# CHLRE_01g012350v5 – Uncharacterized protein, Chlamydomonas reinhardtii

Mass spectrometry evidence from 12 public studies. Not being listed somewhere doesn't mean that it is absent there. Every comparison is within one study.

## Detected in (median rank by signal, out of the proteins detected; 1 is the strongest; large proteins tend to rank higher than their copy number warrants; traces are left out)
cultured cells  no. 1400 of 3100 (10 studies, middle half 1300 to 1800)

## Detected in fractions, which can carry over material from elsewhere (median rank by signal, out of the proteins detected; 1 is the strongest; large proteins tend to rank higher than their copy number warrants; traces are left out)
cultured cells, membranes  no. 240 of 1800 (1 study)
cultured cells, thylakoids  no. 460 of 2200 (1 study)